**Proteome of the human P12-ICHIKAWA T-ALL cell line (1 to 333 of 3330)**

P12-ICHIKAWA is a human T-cell acute lymphoblastic leukemia cell line grown in suspension with fetal bovine serum. Tryptic digests of its whole-cell lysate were analysed by single-shot label-free LC-MS/MS.

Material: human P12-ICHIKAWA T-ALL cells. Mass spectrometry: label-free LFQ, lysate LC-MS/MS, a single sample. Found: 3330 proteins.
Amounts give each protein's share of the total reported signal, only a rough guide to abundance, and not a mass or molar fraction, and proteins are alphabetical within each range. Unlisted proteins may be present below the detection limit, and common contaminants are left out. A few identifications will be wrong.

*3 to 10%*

| gene | protein |
| --- | --- |
| ACTG1 | Actin, cytoplasmic 2 |
| H4C1 | Histone H4 |

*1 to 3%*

| gene name | protein |
| --- | --- |
| EEF1A1/EEF1A1P5 | Elongation factor 1-alpha 1 |
| ENO1 | Alpha-enolase |
| GAPDH/GAPDHS | Glyceraldehyde-3-phosphate dehydrogenase |
| H2AC14/H2AC12/H2AJ/… | Histone H2A type 1-J |
| H2BC5 | Histone H2B type 1-D |
| HSP90AA1/HSP90AA5P/HSP90AA2P | Heat shock protein HSP 90-alpha |
| HSPA8/HSPA2 | Heat shock cognate 71 kDa protein |
| PPIA/PPIAL4F/PPIAL4C/… | Peptidyl-prolyl cis-trans isomerase A |
| TUBA1B/TUBA4B | Tubulin alpha-1B chain |
| TUBB4B | Tubulin beta-4B chain |

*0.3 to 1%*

| gene | name |
| --- | --- |
| ALDOA/ALDOB | Fructose-bisphosphate aldolase A |
| ATP5F1B | ATP synthase F(1) complex subunit beta, mitochondrial |
| CFL1 | Cofilin-1 |
| CSE1L | Exportin-2 |
| EEF2 | Elongation factor 2 |
| EIF4A1 | Eukaryotic initiation factor 4A-I |
| H1-2 | Histone H1.2 |
| H1-5 | Histone H1.5 |
| H3C1/H3-4/H3-5 | Histone H3.1 |
| HMGB1/HMGB1P1 | High mobility group protein B1 |
| HNRNPA1/HNRNPA1L2 | Heterogeneous nuclear ribonucleoprotein A1 |
| HNRNPA2B1 | Heterogeneous nuclear ribonucleoproteins A2/B1 |
| HNRNPH1 | Heterogeneous nuclear ribonucleoprotein H |
| HNRNPK | Heterogeneous nuclear ribonucleoprotein K |
| HNRNPU | Heterogeneous nuclear ribonucleoprotein U |
| HSP90AB1/HSP90AB3P | Heat shock protein HSP 90-beta |
| HSPD1 | 60 kDa heat shock protein, mitochondrial |
| LCP1 | Plastin-2 |
| LDHA/LDHAL6A/LDHC | L-lactate dehydrogenase A chain |
| MSN | Moesin |
| MYH9/ACIN1/MYH7/… | Myosin-9 |
| NCL | Nucleolin |
| NPM1 | Nucleophosmin |
| PFN1 | Profilin-1 |
| PGK1/PGK2 | Phosphoglycerate kinase 1 |
| PKM/PKLR | Pyruvate kinase PKM |
| PRDX1 | Peroxiredoxin-1 |
| PRKDC | DNA-dependent protein kinase catalytic subunit |
| RACK1 | Small ribosomal subunit protein RACK1 |
| TKT | Transketolase |
| TMSB4X | Thymosin beta-4 |
| TUBB/TUBB8B | Tubulin beta chain |

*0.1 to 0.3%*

| gene name | protein name |
| --- | --- |
| ACLY | ATP-citrate synthase |
| ACTN4/ACTN3 | Alpha-actinin-4 |
| ADA | Adenosine deaminase |
| AHCY | Adenosylhomocysteinase |
| ALYREF | THO complex subunit 4 |
| ANXA6 | Annexin A6 |
| ATP5F1A | ATP synthase F(1) complex subunit alpha, mitochondrial |
| CALM3/CALM2/CALM1/… | Calmodulin-3 |
| CALR | Calreticulin |
| CAPZA1 | F-actin-capping protein subunit alpha-1 |
| CAPZB | F-actin-capping protein subunit beta |
| CCT2 | T-complex protein 1 subunit beta |
| CCT3 | T-complex protein 1 subunit gamma |
| CCT4 | T-complex protein 1 subunit delta |
| CCT5 | T-complex protein 1 subunit epsilon |
| CCT6A | T-complex protein 1 subunit zeta |
| CCT7 | T-complex protein 1 subunit eta |
| CCT8 | T-complex protein 1 subunit theta |
| CLIC1 | Chloride intracellular channel protein 1 |
| CLTC | Clathrin heavy chain 1 |
| CORO1A | Coronin-1A |
| DDX17 | Probable ATP-dependent RNA helicase DDX17 |
| DDX39B | Spliceosome RNA helicase DDX39B |
| DDX5 | Probable ATP-dependent RNA helicase DDX5 |
| DHX9 | ATP-dependent RNA helicase A |
| DPYSL2 | Dihydropyrimidinase-related protein 2 |
| DYNC1H1 | Cytoplasmic dynein 1 heavy chain 1 |
| EEF1D | Elongation factor 1-delta |
| EEF1G | Elongation factor 1-gamma |
| EIF5A/EIF5AL1/EIF5A2 | Eukaryotic translation initiation factor 5A-1 |
| ELAVL1/ELAVL2/ELAVL4 | ELAV-like protein 1 |
| EPRS1 | Bifunctional glutamate/proline--tRNA ligase |
| FABP5/FABP5P3 | Fatty acid-binding protein 5 |
| FASN | Fatty acid synthase |
| FLNA | Filamin-A |
| FUS | RNA-binding protein FUS |
| GANAB | Neutral alpha-glucosidase AB |
| GOT2 | Aspartate aminotransferase, mitochondrial |
| GPI | Glucose-6-phosphate isomerase |
| GSTP1 | Glutathione S-transferase P |
| H2AZ2/H2AZ1 | Histone H2A.V |
| H2BC21/H2BC11/H2BC3/… | Histone H2B type 2-E |
| HMGB2 | High mobility group protein B2 |
| HNRNPA0 | Heterogeneous nuclear ribonucleoprotein A0 |
| HNRNPA3 | Heterogeneous nuclear ribonucleoprotein A3 |
| HNRNPC | Heterogeneous nuclear ribonucleoproteins C1/C2 |
| HNRNPD | Heterogeneous nuclear ribonucleoprotein D0 |
| HNRNPL | Heterogeneous nuclear ribonucleoprotein L |
| HNRNPM | Heterogeneous nuclear ribonucleoprotein M |
| HSP90B1/HSP90B2P | Endoplasmin |
| HSPA4 | Heat shock 70 kDa protein 4 |
| HSPA5 | Endoplasmic reticulum chaperone BiP |
| HSPA9 | Stress-70 protein, mitochondrial |
| HSPE1 | 10 kDa heat shock protein, mitochondrial |
| IDH2 | Isocitrate dehydrogenase [NADP], mitochondrial |
| ILF3 | Interleukin enhancer-binding factor 3 |
| IMPDH2 | Inosine-5'-monophosphate dehydrogenase 2 |
| IQGAP1 | Ras GTPase-activating-like protein IQGAP1 |
| KHSRP | Far upstream element-binding protein 2 |
| KPNB1 | Importin subunit beta-1 |
| LDHB | L-lactate dehydrogenase B chain |
| LMNB1 | Lamin-B1 |
| LRPPRC | Leucine-rich PPR motif-containing protein, mitochondrial |
| MACROH2A1 | Core histone macro-H2A.1 |
| MAPRE1 | Microtubule-associated protein RP/EB family member 1 |
| MATR3 | Matrin-3 |
| MCM2 | DNA replication licensing factor MCM2 |
| MCM3 | DNA replication licensing factor MCM3 |
| MCM4/MCM8 | DNA replication licensing factor MCM4 |
| MCM5 | DNA replication licensing factor MCM5 |
| MCM6 | DNA replication licensing factor MCM6 |
| MCM7 | DNA replication licensing factor MCM7 |
| MDH1 | Malate dehydrogenase, cytoplasmic |
| MDH2 | Malate dehydrogenase, mitochondrial |
| MIF | Macrophage migration inhibitory factor |
| NAP1L1 | Nucleosome assembly protein 1-like 1 |
| NASP | Nuclear autoantigenic sperm protein |
| NME2/NME2P1 | Nucleoside diphosphate kinase B |
| NONO | Non-POU domain-containing octamer-binding protein |
| PA2G4 | Proliferation-associated protein 2G4 |
| PABPC1/PABPC3/PABPC1L | Polyadenylate-binding protein 1 |
| PAICS | Bifunctional phosphoribosylaminoimidazole carboxylase/phosphoribosylaminoimidazole succinocarboxamide synthetase |
| PARK7 | Parkinson disease protein 7 |
| PARP1 | Poly [ADP-ribose] polymerase 1 |
| PCBP2 | Poly(rC)-binding protein 2 |
| PCNA | Proliferating cell nuclear antigen |
| PDIA3 | Protein disulfide-isomerase A3 |
| PGAM1/PGAM2/PGAM4 | Phosphoglycerate mutase 1 |
| PHGDH | D-3-phosphoglycerate dehydrogenase |
| PPA1 | Inorganic pyrophosphatase |
| PRPF19 | Pre-mRNA-processing factor 19 |
| PRPF8 | Pre-mRNA-processing-splicing factor 8 |
| PSME1 | Proteasome activator complex subunit 1 |
| PTBP1 | Polypyrimidine tract-binding protein 1 |
| PTMA | Prothymosin alpha |
| RAN | GTP-binding nuclear protein Ran |
| RANBP1 | Ran-specific GTPase-activating protein |
| RBBP4 | Histone-binding protein RBBP4 |
| RCC2 | Protein RCC2 |
| RPL10A | Large ribosomal subunit protein uL1 |
| RPL12 | Large ribosomal subunit protein uL11 |
| RPL13 | Large ribosomal subunit protein eL13 |
| RPL18 | Large ribosomal subunit protein eL18 |
| RPL27 | Large ribosomal subunit protein eL27 |
| RPL3/RPL3L | Large ribosomal subunit protein uL3 |
| RPL4 | Large ribosomal subunit protein uL4 |
| RPL5 | Large ribosomal subunit protein uL18 |
| RPL6 | Large ribosomal subunit protein eL6 |
| RPL7 | Large ribosomal subunit protein uL30 |
| RPL7A | Large ribosomal subunit protein eL8 |
| RPLP0/RPLP0P6 | Large ribosomal subunit protein uL10 |
| RPLP2/RPLP1 | Large ribosomal subunit protein P2 |
| RPS12 | Small ribosomal subunit protein eS12 |
| RPS13 | Small ribosomal subunit protein uS15 |
| RPS18 | Small ribosomal subunit protein uS13 |
| RPS2 | Small ribosomal subunit protein uS5 |
| RPS27A/UBB/UBC | Ubiquitin-ribosomal protein eS31 fusion protein |
| RPS3 | Small ribosomal subunit protein uS3 |
| RPS3A | Small ribosomal subunit protein eS1 |
| RPS4X | Small ribosomal subunit protein eS4, X isoform |
| RPS8 | Small ribosomal subunit protein eS8 |
| RPS9 | Small ribosomal subunit protein uS4 |
| RPSA | Small ribosomal subunit protein uS2 |
| SF3B1 | Splicing factor 3B subunit 1 |
| SFPQ | Splicing factor, proline- and glutamine-rich |
| SHMT2 | Serine hydroxymethyltransferase, mitochondrial |
| SLC25A5/SLC25A31 | ADP/ATP translocase 2 |
| SOD1 | Superoxide dismutase [Cu-Zn] |
| SPTAN1 | Spectrin alpha chain, non-erythrocytic 1 |
| SPTBN1 | Spectrin beta chain, non-erythrocytic 1 |
| SRSF3 | Serine/arginine-rich splicing factor 3 |
| ST13/ST13P4/ST13P5 | Hsc70-interacting protein |
| STIP1 | Stress-induced-phosphoprotein 1 |
| STMN1 | Stathmin |
| SYNCRIP | Heterogeneous nuclear ribonucleoprotein Q |
| TAGLN2/TAGLN3 | Transgelin-2 |
| TCP1 | T-complex protein 1 subunit alpha |
| TFRC | Transferrin receptor protein 1 |
| TLN1 | Talin-1 |
| TMPO | Lamina-associated polypeptide 2, isoform alpha |
| TOP2A | DNA topoisomerase 2-alpha |
| TPI1 | Triosephosphate isomerase |
| TPM3 | Tropomyosin alpha-3 chain |
| TRIM28 | Transcription intermediary factor 1-beta |
| TUBB2A | Tubulin beta-2A chain |
| TUBB8 | Tubulin beta-8 chain |
| UBA1 | Ubiquitin-like modifier-activating enzyme 1 |
| VCP | Transitional endoplasmic reticulum ATPase |
| VDAC1 | Non-selective voltage-gated ion channel VDAC1 |
| VIM/DES/PRPH/… | Vimentin |
| WDR1 | WD repeat-containing protein 1 |
| XRCC5 | X-ray repair cross-complementing protein 5 |
| XRCC6 | X-ray repair cross-complementing protein 6 |
| YARS1 | Tyrosine--tRNA ligase, cytoplasmic |
| YBX1 | Y-box-binding protein 1 |
| YWHAE | 14-3-3 protein epsilon |
| YWHAQ | 14-3-3 protein theta |
| YWHAZ | 14-3-3 protein zeta/delta |

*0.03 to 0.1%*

| gene | protein |
| --- | --- |
| AARS1 | Alanine--tRNA ligase, cytoplasmic |
| ACOT7/ACOT7L | Cytosolic acyl coenzyme A thioester hydrolase |
| ANP32A/ANP32D/ANP32CP | Acidic leucine-rich nuclear phosphoprotein 32 family member A |
| ARF1/ARF3 | ADP-ribosylation factor 1 |
| ARHGDIA | Rho GDP-dissociation inhibitor 1 |
| ARHGDIB | Rho GDP-dissociation inhibitor 2 |
| ATIC | Bifunctional purine biosynthesis protein ATIC |
| CACYBP | Calcyclin-binding protein |
| CAD/CPS1 | Multifunctional protein CAD |
| CAND1/CAND2 | Cullin-associated NEDD8-dissociated protein 1 |
| CANX | Calnexin |
| CAP1/CAP2 | Adenylyl cyclase-associated protein 1 |
| CBX3 | Chromobox protein homolog 3 |
| CCAR2 | Cell cycle and apoptosis regulator protein 2 |
| CHD4 | Chromodomain-helicase-DNA-binding protein 4 |
| DARS1 | Aspartate--tRNA ligase, cytoplasmic |
| DDB1 | DNA damage-binding protein 1 |
| DDX3X/DDX4 | ATP-dependent RNA helicase DDX3X |
| DHX15 | ATP-dependent RNA helicase DHX15 |
| DUT | Deoxyuridine 5'-triphosphate nucleotidohydrolase, mitochondrial |
| EFTUD2 | 116 kDa U5 small nuclear ribonucleoprotein component |
| EIF2S3/EIF2S3B | Eukaryotic translation initiation factor 2 subunit 3 |
| EIF3A | Eukaryotic translation initiation factor 3 subunit A |
| EIF4A3 | Eukaryotic initiation factor 4A-III |
| EIF4G1/C7orf57 | Eukaryotic translation initiation factor 4 gamma 1 |
| ERH | Enhancer of rudimentary homolog |
| ESD | S-formylglutathione hydrolase |
| FBL | rRNA 2'-O-methyltransferase fibrillarin |
| FKBP1A | Peptidyl-prolyl cis-trans isomerase FKBP1A |
| FUBP1 | Far upstream element-binding protein 1 |
| G3BP1 | Ras GTPase-activating protein-binding protein 1 |
| GART | Trifunctional purine biosynthetic protein adenosine-3 |
| GDI2 | Rab GDP dissociation inhibitor beta |
| GMPS | GMP synthase [glutamine-hydrolyzing] |
| GNAI2 | Guanine nucleotide-binding protein G(i) subunit alpha-2 |
| GNB1/GNB3 | Guanine nucleotide-binding protein G(I)/G(S)/G(T) subunit beta-1 |
| H2AC6/H2AC25/H2AC4 | Histone H2A type 1-C |
| HINT1 | Adenosine 5'-monophosphoramidase HINT1 |
| HNRNPDL | Heterogeneous nuclear ribonucleoprotein D-like |
| HNRNPF | Heterogeneous nuclear ribonucleoprotein F |
| HNRNPR | Heterogeneous nuclear ribonucleoprotein R |
| HNRNPUL2 | Heterogeneous nuclear ribonucleoprotein U-like protein 2 |
| HSPH1 | Heat shock protein 105 kDa |
| IARS1 | Isoleucine--tRNA ligase, cytoplasmic |
| IFI16 | Gamma-interferon-inducible protein 16 |
| ILF2 | Interleukin enhancer-binding factor 2 |
| IPO5 | Importin-5 |
| MKI67 | Proliferation marker protein Ki-67 |
| MTHFD1 | C-1-tetrahydrofolate synthase, cytoplasmic |
| MYH10 | Myosin-10 |
| MYL12A/MYL12B/MYL9 | Myosin regulatory light chain 12A |
| MYL6 | Myosin light polypeptide 6 |
| MYO1G | Unconventional myosin-Ig |
| NAPA/NAPB | Alpha-soluble NSF attachment protein |
| NHERF1 | Na(+)/H(+) exchange regulatory cofactor NHE-RF1 |
| NOP56 | Nucleolar protein 56 |
| NUDC | Nuclear migration protein nudC |
| NUMA1 | Nuclear mitotic apparatus protein 1 |
| P4HB | Protein disulfide-isomerase |
| PAK2 | Serine/threonine-protein kinase PAK 2 |
| PCBP1/PCBP4 | Poly(rC)-binding protein 1 |
| PEBP1 | Phosphatidylethanolamine-binding protein 1 |
| PGD | 6-phosphogluconate dehydrogenase, decarboxylating |
| PPP1CA | Serine/threonine-protein phosphatase PP1-alpha catalytic subunit |
| PPP2CA | Serine/threonine-protein phosphatase 2A catalytic subunit alpha isoform |
| PPP2R1A | Serine/threonine-protein phosphatase 2A 65 kDa regulatory subunit A alpha isoform |
| PRDX3 | Thioredoxin-dependent peroxide reductase, mitochondrial |
| PRDX6 | Peroxiredoxin-6 |
| PRMT1/PRMT8 | Protein arginine N-methyltransferase 1 |
| PSMA1 | Proteasome subunit alpha type-1 |
| PSMA5 | Proteasome subunit alpha type-5 |
| PSMA6 | Proteasome subunit alpha type-6 |
| PSMA7/PSMA8 | Proteasome subunit alpha type-7 |
| PTGES3 | Prostaglandin E synthase 3 |
| RBBP7 | Histone-binding protein RBBP7 |
| RBMX/RBMXL2/RCOR2 | RNA-binding motif protein, X chromosome |
| RPL10/RPL10L | Large ribosomal subunit protein uL16 |
| RPL11 | Large ribosomal subunit protein uL5 |
| RPL14 | Large ribosomal subunit protein eL14 |
| RPL17 | Large ribosomal subunit protein uL22 |
| RPL18A | Large ribosomal subunit protein eL20 |
| RPL21 | Large ribosomal subunit protein eL21 |
| RPL22 | Large ribosomal subunit protein eL22 |
| RPL23 | Large ribosomal subunit protein uL14 |
| RPL23A | Large ribosomal subunit protein uL23 |
| RPL30 | Large ribosomal subunit protein eL30 |
| RPL32 | Large ribosomal subunit protein eL32 |
| RPL8 | Large ribosomal subunit protein uL2 |
| RPL9 | Large ribosomal subunit protein uL6 |
| RPS11 | Small ribosomal subunit protein uS17 |
| RPS14 | Small ribosomal subunit protein uS11 |
| RPS15A | Small ribosomal subunit protein uS8 |
| RPS16 | Small ribosomal subunit protein uS9 |
| RPS19 | Small ribosomal subunit protein eS19 |
| RPS20 | Small ribosomal subunit protein uS10 |
| RPS21 | Small ribosomal subunit protein eS21 |
| RPS25 | Small ribosomal subunit protein eS25 |
| RPS6 | Small ribosomal subunit protein eS6 |
| RUVBL1 | RuvB-like 1 |
| RUVBL2 | RuvB-like 2 |
| SEPTIN6 | Septin-6 |
| SEPTIN7/SEPTIN14 | Septin-7 |
| SEPTIN9 | Septin-9 |
| SET | Protein SET |
| SF3B2 | Splicing factor 3B subunit 2 |
| SF3B3 | Splicing factor 3B subunit 3 |
| SND1 | Staphylococcal nuclease domain-containing protein 1 |
| SNRNP200 | U5 small nuclear ribonucleoprotein 200 kDa helicase |
| SNRPD2 | Small nuclear ribonucleoprotein Sm D2 |
| SNRPD3 | Small nuclear ribonucleoprotein Sm D3 |
| SNRPF | Small nuclear ribonucleoprotein F |
| SRSF1 | Serine/arginine-rich splicing factor 1 |
| SRSF7 | Serine/arginine-rich splicing factor 7 |
| SSRP1 | FACT complex subunit SSRP1 |
| SUB1 | Activated RNA polymerase II transcriptional coactivator p15 |
| SUPT16H | FACT complex subunit SPT16 |
| TBCA | Tubulin-specific chaperone A |
| TEFM | Transcription elongation factor, mitochondrial |
| TMSB10 | Thymosin beta-10 |
| TOP1 | DNA topoisomerase 1 |
| TPM4 | Tropomyosin alpha-4 chain |
| TPR | Nucleoprotein TPR |
| TPT1/TPT1P8 | Translationally-controlled tumor protein |
| TUFM | Elongation factor Tu, mitochondrial |
| TXN | Thioredoxin |
| UHRF1 | E3 ubiquitin-protein ligase UHRF1 |
| UPF1 | Regulator of nonsense transcripts 1 |
| VARS1 | Valine--tRNA ligase |
| VDAC2 | Non-selective voltage-gated ion channel VDAC2 |
| XPO1 | Exportin-1 |
| YWHAB | 14-3-3 protein beta/alpha |

Glycolytic enzymes are prominent, including alpha-enolase, aldolase A, phosphoglycerate kinase 1, lactate dehydrogenase A and pyruvate kinase, which fits a highly glycolytic leukemic line. Plastin-2 marks the cells' haematopoietic origin.